Oryctolagus cuniculus SHMT2 – Serine hydroxymethyltransferase, mitochondrial

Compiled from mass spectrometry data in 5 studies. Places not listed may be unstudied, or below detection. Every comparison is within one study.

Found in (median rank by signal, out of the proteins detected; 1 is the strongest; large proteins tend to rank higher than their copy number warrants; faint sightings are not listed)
- adipose-derived mesenchymal stem cells  #38 of 1800 (1 study)
- liver (Oryctolagus cuniculus with Rabbit haemorrhagic disease virus)  #41 of 1200 (1 study)
- liver  #180 of 800 (3 studies, 29 to 200)
- heart left ventricle  #640 of 4300 (1 study)